## PCSK2, Proprotein convertase subtilisin/kexin type 2, Macaca fascicularis

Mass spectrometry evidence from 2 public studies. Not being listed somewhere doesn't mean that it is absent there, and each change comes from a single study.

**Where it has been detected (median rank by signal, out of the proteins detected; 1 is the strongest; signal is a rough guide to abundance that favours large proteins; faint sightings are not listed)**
cerebral cortex [#2800 of 5300 (1 study)]
spinal cord [#3100 of 5200 (1 study)]

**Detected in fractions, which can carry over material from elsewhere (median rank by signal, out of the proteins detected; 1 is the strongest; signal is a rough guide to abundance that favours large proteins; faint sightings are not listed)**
cerebral cortex, synaptosomes [#2400 of 7900 (1 study)]